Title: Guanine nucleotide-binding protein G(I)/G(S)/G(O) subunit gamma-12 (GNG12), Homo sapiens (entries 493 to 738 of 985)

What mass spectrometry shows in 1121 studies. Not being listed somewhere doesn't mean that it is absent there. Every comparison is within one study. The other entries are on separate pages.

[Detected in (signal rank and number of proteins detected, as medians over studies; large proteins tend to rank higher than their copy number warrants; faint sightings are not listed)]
ChiPS4 cells — #1900 of 3900 (1 study)
fibroblasts (Homo sapiens with human cytomegalovirus) — #2500 of 6600 (1 study)
OE33 cells — #2100 of 4600 (2 studies, 1800 to 2400)
A431/CCKBR cells — #1900 of 3500 (1 study)
SUIT-2 cells — #1500 of 2300 (2 studies, 1400 to 1600)
temporal cortex — #2300 of 5300 (1 study)
pericytes — #2600 of 6500 (1 study)
LS174T cells — #2200 of 4700 (2 studies, 2000 to 2400)
cortical organoids — #2200 of 4900 (2 studies, 1800 to 2700)
DU145 cells — #2600 of 6200 (2 studies, 1500 to 3600)
U-937 cells — #2100 of 4000 (2 studies, 1600 to 2500)
induced neurons — #2700 of 6500 (2 studies, 2200 to 3200)
HBEC3-KT cells — #2300 of 4600 (1 study)
urothelial cells — #2900 of 7500 (1 study)
SH-SY5Y cells — #2900 of 7500 (12 studies, middle half 1900 to 4000)
UPMM3 cells — #1900 of 3200 (1 study)
RKO cells — #2600 of 5900 (7 studies, 1300 to 3900)
HAP1 cells — #2800 of 7000 (10 studies, middle half 2400 to 3600)
ABC-1 cells — #2000 of 3300 (1 study)
KCNR cells — #3200 of 8700 (1 study)
urothelial cells (Homo sapiens with BK polyomavirus) — #3000 of 7500 (1 study)
iPSC-derived podocytes — #2000 of 3400 (1 study)
occipital cortex — #2100 of 3800 (1 study)
Calu-3 cells — #3000 of 7400 (2 studies, 2200 to 3800)
AGS cells — #2500 of 5300 (3 studies, 1600 to 2800)
testis — #2100 of 3900 (2 studies, 1400 to 2900)
Hs 766T cells — #1800 of 2700 (1 study)
soleus muscle — #2100 of 3600 (1 study)
LNCaP cells — #2800 of 6400 (4 studies, 1500 to 4400)
endothelial cells — #2300 of 4300 (1 study)
KM12SM cells — #2900 of 6700 (1 study)
retinal pigment epithelium — #3000 of 7100 (1 study)
occipital artery — #2300 of 4200 (1 study)
SW48 cells — #2100 of 3400 (1 study)
iPSC-derived retinal pigment epithelium — #3100 of 7600 (1 study)
MCF-7 cells — #2600 of 5200 (22 studies, middle half 1700 to 3600)
medulloblastoma — #3100 of 7700 (2 studies, 2500 to 3800)
iPSC-derived microglia — #2000 of 3100 (3 studies, 810 to 4000)
Ishikawa cells — #3000 of 6800 (1 study)
Calu-3 cells (Homo sapiens with Severe acute respiratory syndrome coronavirus 2) — #3200 of 7400 (4 studies, 1900 to 4600)
QBI-293 cells — #3100 of 7000 (1 study)
SW480 and SW620 cells — #2200 of 3700 (1 study)
skin tumor — #3000 of 6500 (1 study)
oral squamous cell carcinoma — #2500 of 4600 (1 study)
urothelial tumoroids — #2300 of 3800 (1 study)
urothelial tumor cells — #2300 of 3700 (1 study)
induced pluripotent stem cells — #3300 of 7800 (6 studies, 1100 to 5100)
Huh7 cells (Homo sapiens with Severe acute respiratory syndrome coronavirus 2) — #2400 of 4200 (1 study)
JSQ-3 cells — #2100 of 3300 (1 study)
SK-N-SH cells (Homo sapiens with Severe acute respiratory syndrome coronavirus 2) — #2600 of 4600 (1 study)
A549-ACE2 cells — #2800 of 5700 (3 studies, 1100 to 3000)
A673 cells — #2900 of 5900 (2 studies)
cartilage chondrocytes — #2100 of 3100 (1 study)
LP-1 cells — #3500 of 8100 (1 study)
A549-ACE2 cells (Homo sapiens with Severe acute respiratory syndrome coronavirus 2) — #2900 of 5700 (3 studies, 1100 to 3200)
Caco-2 cells (Homo sapiens with Severe acute respiratory syndrome coronavirus 2) — #2700 of 4900 (3 studies, 2100 to 3200)
VCaP cells — #3100 of 6300 (2 studies, 1300 to 4900)
HLE-B3 cells — #2600 of 4600 (1 study)
SNU-423 cells — #3200 of 6600 (1 study)
GSC456 glioblastoma stem cells — #3300 of 7000 (1 study)
naive pluripotent stem cells — #2600 of 4300 (1 study)
Mast97 cells — #3700 of 8700 (1 study)
EA.hy926 cells — #3500 of 7900 (2 studies, 1100 to 5900)
RERF-LC-KJ cells — #2300 of 3300 (1 study)
HFFF-TERT fibroblasts (Homo sapiens with Human betaherpesvirus 5) — #3300 of 7000 (2 studies, 2700 to 3900)
sperm — #2700 of 4500 (6 studies, 940 to 3800)
LNCaP AI cells — #3300 of 6700 (1 study)
KM12C cells — #3300 of 6800 (1 study)
monocyte-derived macrophages — #3200 of 6300 (2 studies, 3000 to 3400)
induced hepatocytes — #3100 of 5900 (1 study)
pluripotent stem cell-derived neurons — #2600 of 4100 (1 study)
iPSC-derived midbrain progenitor cells — #3400 of 6700 (1 study)
SNU-C5 cells (Homo sapiens with Escherichia coli) — #4000 of 9100 (1 study)
SNU-C5 cells — #3700 of 8000 (1 study)
tumor — #3300 of 6200 (1 study)
fibroblasts (Homo sapiens with Murine respirovirus) — #3600 of 7300 (1 study)
C-28/I2 cells — #2600 of 3800 (1 study)
myocardium — #3300 of 6000 (1 study)
iPSC-derived neural cells — #3900 of 8300 (1 study)
NBL-S cells — #2700 of 3900 (1 study)
medulloblastoma tumor — #3900 of 8300 (1 study)
Kasumi-1 cells — #2900 of 4500 (1 study)
TT cells — #3900 of 8100 (1 study)
HaCaT cells (Homo sapiens with Human alphaherpesvirus 1) — #3600 of 6600 (1 study)
OCI-AML3 cells — #2900 of 4300 (1 study)
K562 cells — #4000 of 8100 (2 studies, 3700 to 4400)
kidney tubules — #3200 of 5000 (1 study)
synovial membrane — #3800 of 7000 (1 study)
HFFF2 cells (Homo sapiens with Human betaherpesvirus 5) — #3800 of 6800 (1 study)
pluripotent stem cells — #3500 of 5600 (1 study)
giant cell tumor of bone cells — #3900 of 7000 (1 study)
NT2-D1 cells — #3200 of 4800 (1 study)
K029A cells — #3800 of 6600 (1 study)
kidney tubulointerstitium — #3800 of 6800 (1 study)
Huh7 cells (Homo sapiens with SARS coronavirus) — #3700 of 6500 (1 study)
microglia — #4000 of 7200 (1 study)
ovarian clear cell carcinoma cells — #3700 of 6100 (1 study)
iPSC-derived neurons — #3900 of 6900 (3 studies, 2600 to 4900)
vertebra bone marrow — #3500 of 5400 (1 study)
embryoid bodies — #4300 of 7200 (1 study)
LM2 cells — #4300 of 7400 (1 study)
SK-N-BE(2) cells (Homo sapiens with Human alphaherpesvirus 3) — #3800 of 5600 (1 study)
TIG-3 cells — #4200 of 6700 (1 study)
iPSC-derived neuronal cells — #4500 of 7600 (1 study)
MCF7 and T47D cells — #4400 of 7400 (1 study)
Hep3B2.1-7 cells — #4300 of 6600 (1 study)
NCI-H1568 cells — #4500 of 7200 (1 study)
osteosarcoma cells — #4500 of 7100 (1 study)
mesangial cells — #4500 of 6800 (1 study)
Jurkat cells — #4800 of 8000 (2 studies, 4300 to 5400)
SW620 cells — #4800 of 7300 (2 studies, 4300 to 5300)
MEL202 R625G-DEG cells — #5000 of 7900 (1 study)
GP2d cells — #4600 of 6700 (1 study)
fibroblasts (Homo sapiens with Human betaherpesvirus 5) — #4800 of 6900 (1 study)
MAST109 cells — #5400 of 8700 (1 study)
OPM-2 cells — #5400 of 8100 (1 study)
Merkel cell carcinoma xenograft tumor (Homo sapiens with Mus musculus) — #6800 of 11000 (1 study)

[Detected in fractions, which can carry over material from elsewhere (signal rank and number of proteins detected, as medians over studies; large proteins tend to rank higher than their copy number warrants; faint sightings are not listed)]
ARPE-19 cells, early endosomes — #3 of 2600 (1 study)
ARPE-19 cells, late endosomes — #3 of 2400 (1 study)
IMR-5 cells, plasma membrane — #10 of 4500 (1 study)
NLF cells, plasma membrane — #11 of 4300 (1 study)
SK-N-AS cells, plasma membrane — #21 of 4400 (1 study)
SH-SY5Y cells, plasma membrane — #32 of 4600 (1 study)
MDA-MB-231 cells, membranes — #32 of 4300 (1 study)
ARPE-19 cells, extracellular vesicles — #23 of 1700 (1 study)
NBL-S cells, plasma membrane — #54 of 4800 (1 study)
vascular smooth muscle cells, extracellular vesicles — #49 of 3900 (1 study)
NB-EBC1 cells, plasma membrane — #58 of 5000 (1 study)
U2OS cells, mitochondrial membranes — #71 of 3600 (1 study)
lung, extracellular vesicles — #53 of 1800 (1 study)
amniotic fluid, extracellular vesicles — #79 of 3400 (3 studies, 40 to 760)
iPSC-derived astrocytes, extracellular vesicles — #98 of 3600 (1 study)
iPSC-derived astrocytes, extracellular vesicles (Homo sapiens with JC polyomavirus) — #100 of 3600 (1 study)
MCF10A cells, extracellular vesicles — #62 of 1000 (3 studies, 22 to 170)
Kelly cells, plasma membrane — #120 of 3400 (1 study)
U-87 MG cells, extracellular vesicles — #30 of 210 (1 study)
HUVEC, extracellular vesicles (Homo sapiens with Zika virus) — #53 of 660 (1 study)
MDA-MB-231 cells, extracellular vesicles — #78 of 1200 (5 studies, 32 to 160)
SK-N-BE(2)-C cells, plasma membrane — #180 of 4900 (1 study)
glioma cells, extracellular vesicles — #81 of 980 (1 study)
LAPC-4 cells, extracellular vesicles — #220 of 5600 (1 study)
SHEP21N cells, membranes — #190 of 3200 (1 study)
NGP cells, plasma membrane — #260 of 5500 (1 study)
HEK293 cells, Sarkosyl-soluble fraction — #220 of 3300 (1 study)
YTS-1 cells, extracellular vesicles — #79 of 410 (1 study)
dermal fibroblasts, extracellular matrix — #150 of 1400 (1 study)
fibroblasts, mitochondria-enriched membranes — #220 of 3100 (1 study)
virions (Human betaherpesvirus 5 with Homo sapiens) — #220 of 2800 (1 study)
PC-3 cells, extracellular vesicles — #130 of 1000 (1 study)
iPSC-derived cardiac fibroblast matrix, decellularized extracellular matrix — #320 of 5700 (1 study)
urine, extracellular vesicles — #170 of 1500 (7 studies, 9 to 460)
umbilical vein endothelial cells, mitochondria (Homo sapiens with Acinetobacter baumannii) — #220 of 2600 (1 study)
lung, soluble fraction — #210 of 2300 (1 study)
DOK cells, migrasomes — #220 of 2300 (1 study)
C91/PL cells, virions (Homo sapiens with Human T-lymphotropic virus 1) — #210 of 2100 (1 study)
umbilical vein endothelial cells, mitochondria — #250 of 2900 (1 study)
brain microvascular endothelial cells, extracellular vesicles (Homo sapiens with Escherichia coli) — #170 of 1200 (1 study)
SK-MEL-147 cells, extracellular vesicles — #110 of 500 (1 study)
ascites, extracellular vesicles — #190 of 1500 (1 study)
brain, extracellular vesicles — #250 of 2400 (2 studies, 240 to 270)
MRC-5 cells, membranes — #280 of 2800 (1 study)
placental mesenchymal stromal cells, extracellular vesicles — #160 of 880 (1 study)
cardiac progenitor cells, extracellular vesicles — #190 of 1100 (1 study)
HCT116 cells, membranes — #360 of 3800 (1 study)
adipocytes, extracellular vesicles — #180 of 920 (1 study)
MDA-MB-231 cells, nucleus — #410 of 4600 (1 study)
endometrial tumor, extracellular vesicles — #180 of 900 (1 study)
foreskin fibroblasts, nucleus — #410 of 4500 (1 study)
spinal cord, synaptoneurosomes — #460 of 5500 (1 study)
prefrontal cortex, large extracellular vesicles — #200 of 1100 (1 study)
HEK293T cells, lysosomes — #340 of 2700 (1 study)
MT-2 cells, extracellular vesicles (Homo sapiens with human T-lymphotropic virus 1) — #160 of 570 (1 study)
myoblasts, membranes — #370 of 3000 (1 study)
carotid atherosclerotic plaque, extracellular vesicles — #200 of 900 (1 study)
U2OS cells, mitochondria-enriched membranes — #420 of 3900 (1 study)
T24 cells, extracellular matrix — #200 of 880 (1 study)
seminal plasma, extracellular vesicles — #330 of 2200 (1 study)
A549 cells, nucleus — #270 of 1500 (1 study)
H1299 cells, extracellular vesicles — #180 of 640 (1 study)
786-O cells, extracellular vesicles — #190 of 690 (1 study)
brain white matter, myelin — #480 of 4600 (1 study)
BxPC-3 cells, extracellular vesicles — #180 of 650 (1 study)
glioblastoma cells, mitochondria-associated membranes — #640 of 7500 (1 study)
induced pluripotent stem cells, mitochondria-enriched membranes — #430 of 3300 (1 study)
K562 cells, mitochondria insoluble fraction — #390 of 2700 (1 study)
IMR-90 cells, soluble fraction — #630 of 7100 (1 study)
saliva, extracellular vesicles — #260 of 1100 (1 study)
MCF-12F cells, mitochondria — #360 of 2100 (1 study)
RL95-2 cells, extracellular vesicles — #300 of 1400 (1 study)
HEK293T cells, extracellular vesicles — #370 of 2100 (2 studies, 360 to 380)
HEK293 cells, mitochondria — #460 of 3100 (6 studies, 180 to 730)
metastatic melanoma tissue, extracellular vesicles — #660 of 6000 (1 study)
BxPC-3 cells, extracellular vesicles (Homo sapiens with Rattus norvegicus) — #270 of 960 (1 study)
AC16 cells, extracellular vesicles — #390 of 2000 (1 study)
frontal cortex, sarkosyl-insoluble fraction — #410 of 2100 (1 study)
Expi293F cells, extracellular vesicles — #480 of 2900 (1 study)
lung adenocarcinoma cell lines, membranes — #430 of 2200 (1 study)
brain microvascular endothelial cells, extracellular vesicles — #440 of 2200 (2 studies, 190 to 700)
IMR-90 cells, insoluble fraction — #810 of 7300 (1 study)
U2OS cells, nucleus — #460 of 2300 (2 studies, 310 to 610)
AGS cells, extracellular vesicles — #360 of 1400 (1 study)
OVCAR-8 cells, cell surface — #350 of 1300 (1 study)
16HBE14o- cells, extracellular vesicles — #330 of 1200 (1 study)
AGS cells, extracellular vesicles (Homo sapiens with Helicobacter pylori) — #390 of 1600 (1 study)
engineered vascular tissue, soluble extract — #890 of 8100 (1 study)
U2OS cells, chromatin — #600 of 3600 (2 studies, 200 to 1000)
LoVo cells, extracellular vesicles — #450 of 2000 (1 study)
MCF-7 cells, extracellular vesicles — #470 of 2100 (1 study)
breast adipose tissue, extracellular vesicles — #490 of 2300 (1 study)
skin, amyloid fibril extract — #480 of 1900 (1 study)
MDA-MB-231 cells, cytosol — #730 of 4200 (1 study)
HAP1 cells, mitochondria — #600 of 2700 (1 study)
16HBE14o- cells, microvesicles (Homo sapiens with Mycobacteroides abscessus) — #780 of 4500 (1 study)
glomerulus, cellular fraction — #570 of 2300 (1 study)
H1299 cells, nuclear inclusions — #690 of 3300 (1 study)
U2OS cells, microtubule-enriched residue — #650 of 2800 (1 study)
HEK293 cells, exported nanoparticle-condensate complexes — #620 of 2500 (1 study)
hippocampus, RIPA buffer extract — #800 of 4200 (1 study)
SH-SY5Y cells, cell surface — #600 of 2300 (1 study)
MCF7 cells, membrane and organelle fraction — #540 of 1800 (1 study)
ASC52telo cells, extracellular vesicles — #780 of 3700 (1 study)
HEK293T cells, mitochondria — #670 of 2700 (2 studies, 640 to 700)
neuroblastoma xenograft, plasma membrane — #840 of 4300 (1 study)
angular gyrus, sarkosyl-insoluble fraction — #830 of 4000 (1 study)
NCI-H358 tumoroids, extracellular matrix extract — #670 of 2500 (1 study)
HT-29 cells, extracellular vesicles — #660 of 2300 (1 study)
16HBE14o- cells, microvesicles — #870 of 3800 (1 study)
retina, RIPA buffer extract — #960 of 4600 (1 study)
N/TERT keratinocytes, cell surface — #790 of 2800 (1 study)
HEK293 cells, nucleoplasm — #930 of 3400 (1 study)
cerebral cortex, microvessels — #1300 of 6100 (1 study)
fibroblasts, organelles — #1400 of 6700 (1 study)
fibroblasts, organelles (Homo sapiens with Murine respirovirus) — #1400 of 6700 (1 study)
liver, microsomes — #1100 of 3800 (1 study)
engineered vascular tissue, ECM-enriched extract (guanidine) — #1500 of 7800 (1 study)
bronchial epithelial cells, mucus — #1100 of 4000 (1 study)
HEK293 cells, chromatin — #1200 of 4500 (1 study)
HEK293T cells, microsomes — #1800 of 6400 (1 study)

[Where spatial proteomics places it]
plasma membrane — U2OS cells, MRC-5 cells, fibroblasts, HFFF2 cells, HCC827 cells, NCI-H322 cells, HEK293 cells, iNeurons, CFBE41o- cells, A549 cells

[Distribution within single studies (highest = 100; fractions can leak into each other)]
biliary tract cancer cell lines 100, central nervous system cancer cell lines 77, thyroid cancer cells 67, pleura cancer cell lines 63, down to haematopoietic and lymphoid cancer cell lines 3
hCMEC/D3 cells plasma membrane 100, HBMEC/ciB cells plasma membrane 81, hCMEC/D3 cells crude membranes 48, HBMEC/ciB cells crude membranes 43
BT-549 cells 100, HCC70 cells 87, HCC1937 cells 55, HCC1954 cells 54, down to LCC2 cells 29
BT-20 cells 100, HCC1143 cells 78, MDA-MB-157 cells 63, HCC38 cells 56, down to MCF7 cells 36
BT-549 cells 100, HCC1937 cells 70, MDA-MB-231 cells 67, MDA-MB-468 cells 67, down to HCC1599 cells 34
hepatic stellate cells 100, liver sinusoidal endothelial cells 46, hepatocytes 16, Kupffer cells 1
foreskin fibroblasts 100, induced pluripotent stem cells 21, embryoid bodies 18